== Protein content of colon from untreated CDX2P-CreERT2;Apc fl/fl mice (1 to 205 of 3911) ==

This is whole colon tissue from C57BL/6 mice carrying a tamoxifen-inducible, intestine-specific Cre (driven by a CDX2 promoter fragment) and floxed Apc alleles. The mice were not given tamoxifen, so Apc stays intact and the tissue serves as the normal baseline. Loss of the tumour suppressor Apc activates Wnt/β-catenin signalling and starts colorectal tumour formation.

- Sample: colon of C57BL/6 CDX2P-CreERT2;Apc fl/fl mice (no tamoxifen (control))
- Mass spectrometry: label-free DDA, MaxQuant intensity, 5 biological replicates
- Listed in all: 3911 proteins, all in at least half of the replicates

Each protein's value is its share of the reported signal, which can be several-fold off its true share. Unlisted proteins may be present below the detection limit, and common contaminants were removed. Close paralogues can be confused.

- Actg1, Actin, cytoplasmic 2 [P63260] — 49000 ppm
- Myh11, Myosin-11 [O08638] — 31000 ppm
- Ca1, Carbonic anhydrase 1 [P13634] — 27000 ppm
- Krt8, Keratin, type II cytoskeletal 8 [P11679] — 23000 ppm
- H4c1, Histone H4 [P62806] — 23000 ppm
- Acta2, Actin, aortic smooth muscle [P62737] — 20000 ppm
- Krt19, Keratin, type I cytoskeletal 19 [P19001] — 18000 ppm
- Tagln, Transgelin [P37804] — 18000 ppm
- H2bc7/H2bc4/H2bc9/…, Histone H2B type 1-F/J/L [P10853] — 17000 ppm
- Gapdh, Glyceraldehyde-3-phosphate dehydrogenase [P16858] — 12000 ppm
- Hist2h2aa1/H2ac20, Histone H2A type 2-A [Q6GSS7] — 11000 ppm
- Flna, Filamin-A [Q8BTM8] — 10000 ppm
- Eef1a1, Elongation factor 1-alpha 1 [P10126] — 9400 ppm
- Hba, Hemoglobin subunit alpha [P01942] — 9200 ppm
- Hbb-b1, Hemoglobin subunit beta-1 [P02088] — 9100 ppm
- Tpm2, Tropomyosin beta chain [P58774] — 8200 ppm
- Hspa8, Heat shock cognate 71 kDa protein [P63017] — 7600 ppm
- Des, Desmin [P31001] — 7600 ppm
- H3c2, Histone H3.2 [P84228] — 7400 ppm
- Atp5f1a, ATP synthase F(1) complex subunit alpha, mitochondrial [Q03265] — 6900 ppm
- Atp5f1b, ATP synthase F(1) complex catalytic subunit beta, mitochondrial [P56480] — 6600 ppm
- Lgals4, Galectin-4 [Q8K419] — 6400 ppm
- Slc25a5, ADP/ATP translocase 2 [P51881] — 6100 ppm
- Cnn1, Calponin-1 [Q08091] — 5800 ppm
- Tuba1c, Tubulin alpha-1C chain [P68373] — 5700 ppm
- Ppia, Peptidyl-prolyl cis-trans isomerase A [P17742] — 5400 ppm
- Eno1, Alpha-enolase [P17182] — 5200 ppm
- Myl9, Myosin regulatory light polypeptide 9 [Q9CQ19] — 5100 ppm
- Tubb4b, Tubulin beta-4B chain [P68372] — 4900 ppm
- H1-4, Histone H1.4 [P43274] — 4800 ppm
- Vim, Vimentin [P20152] — 4800 ppm
- Myh9, Myosin-9 [Q8VDD5] — 4800 ppm
- Pkm, Pyruvate kinase PKM [P52480] — 4800 ppm
- Hsp90ab1, Heat shock protein HSP 90-beta [P11499] — 4600 ppm
- Pdia3, Protein disulfide-isomerase A3 [P27773] — 4500 ppm
- Hsp90b1, Endoplasmin [P08113] — 4500 ppm
- Selenbp1/Selenbp2, Methanethiol oxidase [P17563] — 4300 ppm
- Ckb, Creatine kinase B-type [Q04447] — 4300 ppm
- Aldoa, Fructose-bisphosphate aldolase A [P05064] — 4300 ppm
- Ywhaz, 14-3-3 protein zeta/delta [P63101] — 4300 ppm
- Csrp1, Cysteine and glycine-rich protein 1 [P97315] — 4200 ppm
- Eef2, Elongation factor 2 [P58252] — 4200 ppm
- Ldha, L-lactate dehydrogenase A chain [P06151] — 4100 ppm
- Hspa5, Endoplasmic reticulum chaperone BiP [P20029] — 3600 ppm
- Prdx1, Peroxiredoxin-1 [P35700] — 3600 ppm
- Atp1a1, Sodium/potassium-transporting ATPase subunit alpha-1 [Q8VDN2] — 3500 ppm
- Tpm1, Tropomyosin alpha-1 chain [P58771] — 3500 ppm
- Mdh2, Malate dehydrogenase, mitochondrial [P08249] — 3300 ppm
- Actn4, Alpha-actinin-4 [P57780] — 3300 ppm
- Anxa2, Annexin A2 [P07356] — 3200 ppm
- Krt20, Keratin, type I cytoskeletal 20 [Q9D312] — 3200 ppm
- Cltc, Clathrin heavy chain 1 [Q68FD5] — 3200 ppm
- Tkt, Transketolase [P40142] — 3200 ppm
- P4hb, Protein disulfide-isomerase [P09103] — 3100 ppm
- Calr, Calreticulin [P14211] — 3000 ppm
- Hmgcs2, Hydroxymethylglutaryl-CoA synthase, mitochondrial [P54869] — 2900 ppm
- Vcl, Vinculin [Q64727] — 2800 ppm
- Tpi1, Triosephosphate isomerase [P17751] — 2800 ppm
- Pfn1, Profilin-1 [P62962] — 2800 ppm
- Pgk1, Phosphoglycerate kinase 1 [P09411] — 2700 ppm
- Prdx6, Peroxiredoxin-6 [O08709] — 2700 ppm
- Cfl1, Cofilin-1 [P18760] — 2600 ppm
- Dstn, Destrin [Q9R0P5] — 2500 ppm
- Agr2, Anterior gradient protein 2 homolog [O88312] — 2500 ppm
- Tln1, Talin-1 [P26039] — 2500 ppm
- Tf, Serotransferrin [Q921I1] — 2400 ppm
- Hnrnpa2b1, Heterogeneous nuclear ribonucleoproteins A2/B1 [O88569] — 2400 ppm
- Aco2, Aconitate hydratase, mitochondrial [Q99KI0] — 2400 ppm
- Hspd1, 60 kDa heat shock protein, mitochondrial [P63038] — 2400 ppm
- Myl6, Myosin light polypeptide 6 [Q60605] — 2300 ppm
- Lgals3, Galectin-3 [P16110] — 2300 ppm
- Ca2, Carbonic anhydrase 2 [P00920] — 2300 ppm
- Anxa6, Annexin A6 [P14824] — 2300 ppm
- Gstp1/Gstp2, Glutathione S-transferase P 1 [P19157] — 2300 ppm
- Lmna, Prelamin-A/C [P48678] — 2200 ppm
- Plec, Plectin [Q9QXS1] — 2200 ppm
- Sptan1, Spectrin alpha chain, non-erythrocytic 1 [P16546] — 2200 ppm
- Txn, Thioredoxin [P10639] — 2100 ppm
- Aldh1b1, Aldehyde dehydrogenase X, mitochondrial [Q9CZS1] — 2100 ppm
- Myh14, Myosin-14 [Q6URW6] — 2000 ppm
- Mylk, Myosin light chain kinase, smooth muscle [Q6PDN3] — 2000 ppm
- Vil1, Villin-1 [Q62468] — 2000 ppm
- Gstm1, Glutathione S-transferase Mu 1 [P10649] — 1900 ppm
- Gpi, Glucose-6-phosphate isomerase [P06745] — 1900 ppm
- Cse1l, Exportin-2 [Q9ERK4] — 1800 ppm
- Rps27a, Ubiquitin-ribosomal protein eS31 fusion protein [P62983] — 1800 ppm
- Sptbn1, Spectrin beta chain, non-erythrocytic 1 [Q62261] — 1700 ppm
- Flnb, Filamin-B [Q80X90] — 1700 ppm
- Serpina1a/Serpina1c, Alpha-1-antitrypsin 1-1 [P07758] — 1600 ppm
- Gfpt1, Glutamine--fructose-6-phosphate aminotransferase [isomerizing] 1 [P47856] — 1600 ppm
- Cct3, T-complex protein 1 subunit gamma [P80318] — 1600 ppm
- Hnrnpa3, Heterogeneous nuclear ribonucleoprotein A3 [Q8BG05] — 1600 ppm
- Sqor, Sulfide:quinone oxidoreductase, mitochondrial [Q9R112] — 1600 ppm
- Uqcrc2, Cytochrome b-c1 complex subunit 2, mitochondrial [Q9DB77] — 1500 ppm
- Hmgb2, High mobility group protein B2 [P30681] — 1500 ppm
- Mvp, Major vault protein [Q9EQK5] — 1500 ppm
- Gdi2, Rab GDP dissociation inhibitor beta [Q61598] — 1500 ppm
- Dync1h1, Cytoplasmic dynein 1 heavy chain 1 [Q9JHU4] — 1500 ppm
- Hnrnpk, Heterogeneous nuclear ribonucleoprotein K [P61979] — 1400 ppm
- Mdh1, Malate dehydrogenase, cytoplasmic [P14152] — 1400 ppm
- Vcp, Transitional endoplasmic reticulum ATPase [Q01853] — 1400 ppm
- Wdr1, WD repeat-containing protein 1 [O88342] — 1400 ppm
- Maoa, Amine oxidase [flavin-containing] A [Q64133] — 1400 ppm
- Uba1, Ubiquitin-like modifier-activating enzyme 1 [Q02053] — 1400 ppm
- Idh1, Isocitrate dehydrogenase [NADP] cytoplasmic [O88844] — 1400 ppm
- Eif4a1, Eukaryotic initiation factor 4A-I [P60843] — 1400 ppm
- Cs, Citrate synthase, mitochondrial [Q9CZU6] — 1400 ppm
- Tagln2, Transgelin-2 [Q9WVA4] — 1400 ppm
- Cycs, Cytochrome c, somatic [P62897] — 1400 ppm
- Aldh2, Aldehyde dehydrogenase, mitochondrial [P47738] — 1400 ppm
- Actn1, Alpha-actinin-1 [Q7TPR4] — 1400 ppm
- Krt18, Keratin, type I cytoskeletal 18 [P05784] — 1300 ppm
- Anxa4, Annexin A4 [P97429] — 1300 ppm
- Ugdh, UDP-glucose 6-dehydrogenase [O70475] — 1300 ppm
- Hspa9, Stress-70 protein, mitochondrial [P38647] — 1300 ppm
- Vdac1, Non-selective voltage-gated ion channel VDAC1 [Q60932] — 1300 ppm
- Uqcrc1, Cytochrome b-c1 complex subunit 1, mitochondrial [Q9CZ13] — 1300 ppm
- Pdia4, Protein disulfide-isomerase A4 [P08003] — 1300 ppm
- Fasn, Fatty acid synthase [P19096] — 1300 ppm
- Papss2, Bifunctional 3'-phosphoadenosine 5'-phosphosulfate synthase 2 [O88428] — 1300 ppm
- Got2, Aspartate aminotransferase, mitochondrial [P05202] — 1300 ppm
- Slc25a3, Solute carrier family 25 member 3 [Q8VEM8] — 1200 ppm
- H1-3, Histone H1.3 [P43277] — 1200 ppm
- Igkc, Immunoglobulin kappa constant [P01837] — 1200 ppm
- Cdh17, Cadherin-17 [Q9R100] — 1200 ppm
- Cap1, Adenylyl cyclase-associated protein 1 [P40124] — 1200 ppm
- P01878, Ig alpha chain C region — 1200 ppm
- Anxa5, Annexin A5 [P48036] — 1200 ppm
- Rack1, Small ribosomal subunit protein RACK1 [P68040] — 1200 ppm
- Rps3, Small ribosomal subunit protein uS3 [P62908] — 1200 ppm
- Pgam1, Phosphoglycerate mutase 1 [Q9DBJ1] — 1200 ppm
- Vdac2, Non-selective voltage-gated ion channel VDAC2 [Q60930] — 1200 ppm
- Gmds, GDP-mannose 4,6 dehydratase [Q8K0C9] — 1200 ppm
- Hnrnpu, Heterogeneous nuclear ribonucleoprotein U [Q8VEK3] — 1100 ppm
- Ccdc158, Coiled-coil domain-containing protein 158 [Q8CDI6] — 1100 ppm
- Rps3a, Small ribosomal subunit protein eS1 [P97351] — 1100 ppm
- Iqgap1, Ras GTPase-activating-like protein IQGAP1 [Q9JKF1] — 1100 ppm
- Rps4x, Small ribosomal subunit protein eS4 [P62702] — 1100 ppm
- Atp5po, ATP synthase peripheral stalk subunit OSCP, mitochondrial [Q9DB20] — 1100 ppm
- Epcam, Epithelial cell adhesion molecule [Q99JW5] — 1100 ppm
- Fhl1, Four and a half LIM domains protein 1 [P97447] — 1100 ppm
- Serpinb1a, Leukocyte elastase inhibitor A [Q9D154] — 1100 ppm
- Prep, Prolyl endopeptidase [Q9QUR6] — 1100 ppm
- Ckmt1, Creatine kinase U-type, mitochondrial [P30275] — 1100 ppm
- Muc2, Mucin-2 [Q80Z19] — 1100 ppm
- Arf1/Arf3, ADP-ribosylation factor 1 [P84078] — 1100 ppm
- Taldo1, Transaldolase [Q93092] — 1100 ppm
- Rpl3, Large ribosomal subunit protein uL3 [P27659] — 1100 ppm
- Hadha, Trifunctional enzyme subunit alpha, mitochondrial [Q8BMS1] — 1100 ppm
- Pgd, 6-phosphogluconate dehydrogenase, decarboxylating [Q9DCD0] — 1000 ppm
- Rrbp1, Ribosome-binding protein 1 [Q99PL5] — 1000 ppm
- Eif5a, Eukaryotic translation initiation factor 5A-1 [P63242] — 1000 ppm
- Rpl4, Large ribosomal subunit protein uL4 [Q9D8E6] — 1000 ppm
- Nme1, Nucleoside diphosphate kinase A [P15532] — 1000 ppm
- Rps2, Small ribosomal subunit protein uS5 [P25444] — 1000 ppm
- Cyp2c55, Cytochrome P450 2C55 [Q9D816] — 990 ppm, detected in 4 of 5
- Sdha, Succinate dehydrogenase [ubiquinone] flavoprotein subunit, mitochondrial [Q8K2B3] — 990 ppm
- Cmpk1, UMP-CMP kinase [Q9DBP5] — 980 ppm
- Ppib, Peptidyl-prolyl cis-trans isomerase B [P24369] — 980 ppm
- Mtco2, Cytochrome c oxidase subunit 2 [P00405] — 970 ppm
- Serpinb6, Serpin B6 [Q60854] — 970 ppm
- Hsp90aa1, Heat shock protein HSP 90-alpha [P07901] — 960 ppm
- Canx, Calnexin [P35564] — 960 ppm
- Rplp0, Large ribosomal subunit protein uL10 [P14869] — 960 ppm
- Msn, Moesin [P26041] — 950 ppm
- Prdx2, Peroxiredoxin-2 [Q61171] — 940 ppm
- Ywhae, 14-3-3 protein epsilon [P62259] — 930 ppm
- Rps9, Small ribosomal subunit protein uS4 [Q6ZWN5] — 930 ppm
- Rpn1, Dolichyl-diphosphooligosaccharide--protein glycosyltransferase subunit 1 [Q91YQ5] — 930 ppm
- Ctnna1, Catenin alpha-1 [P26231] — 920 ppm
- Arhgdia, Rho GDP-dissociation inhibitor 1 [Q99PT1] — 910 ppm
- Rpl7, Large ribosomal subunit protein uL30 [P14148] — 900 ppm
- Rpsa, Small ribosomal subunit protein uS2 [P14206] — 900 ppm
- Ugt1a7, UDP-glucuronosyltransferase 1A7 [Q6ZQM8] — 880 ppm
- Rpl13, Large ribosomal subunit protein eL13 [P47963] — 880 ppm
- Pgm5, Phosphoglucomutase-like protein 5 [Q8BZF8] — 880 ppm
- Pdlim3, PDZ and LIM domain protein 3 [O70209] — 870 ppm
- Txndc5, Thioredoxin domain-containing protein 5 [Q91W90] — 870 ppm
- Ogdh, 2-oxoglutarate dehydrogenase complex component E1 [Q60597] — 870 ppm
- Rab1a, Ras-related protein Rab-1A [P62821] — 860 ppm
- Ehd2, EH domain-containing protein 2 [Q8BH64] — 850 ppm
- Ncl, Nucleolin [P09405] — 850 ppm
- Tpm3, Tropomyosin alpha-3 chain [P21107] — 840 ppm
- Sod1, Superoxide dismutase [Cu-Zn] [P08228] — 830 ppm
- Ahcy, Adenosylhomocysteinase [P50247] — 830 ppm
- Ptma, Prothymosin alpha [P26350] — 820 ppm
- Hmgb1, High mobility group protein B1 [P63158] — 820 ppm
- Etfa, Electron transfer flavoprotein subunit alpha, mitochondrial [Q99LC5] — 810 ppm
- Cavin1, Caveolae-associated protein 1 [O54724] — 790 ppm
- Atp1b1, Sodium/potassium-transporting ATPase subunit beta-1 [P14094] — 790 ppm
- Cbr1, Carbonyl reductase [NADPH] 1 [P48758] — 790 ppm
- Atp5pd, ATP synthase peripheral stalk subunit d, mitochondrial [Q9DCX2] — 780 ppm
- H1-5, Histone H1.5 [P43276] — 770 ppm
- Rps8, Small ribosomal subunit protein eS8 [P62242] — 770 ppm
- Ganab, Neutral alpha-glucosidase AB [Q8BHN3] — 760 ppm
- Rpl6, Large ribosomal subunit protein eL6 [P47911] — 760 ppm
- Lama1, Laminin subunit alpha-1 [P19137] — 760 ppm, detected in 4 of 5
- Hnrnpm, Heterogeneous nuclear ribonucleoprotein M [Q9D0E1] — 760 ppm
- Tufm, Elongation factor Tu, mitochondrial [Q8BFR5] — 750 ppm
- Idh2, Isocitrate dehydrogenase [NADP], mitochondrial [P54071] — 750 ppm
- Atp5f1c, ATP synthase F(1) complex subunit gamma, mitochondrial [Q91VR2] — 750 ppm
- Rps13, Small ribosomal subunit protein uS15 [P62301] — 750 ppm
- Cox4i1, Cytochrome c oxidase subunit 4 isoform 1, mitochondrial [P19783] — 740 ppm
- Glud1, Glutamate dehydrogenase 1, mitochondrial [P26443] — 740 ppm
- Ran, GTP-binding nuclear protein Ran [P62827] — 740 ppm

Smooth muscle proteins from the gut wall (Myh11, Acta2, Tagln, Des, Cnn1) rank alongside epithelial markers such as keratins 8 and 19, carbonic anhydrase 1 and galectin-4, as expected for a full-thickness colon sample. Hemoglobin and albumin come from blood and interstitial fluid in the tissue.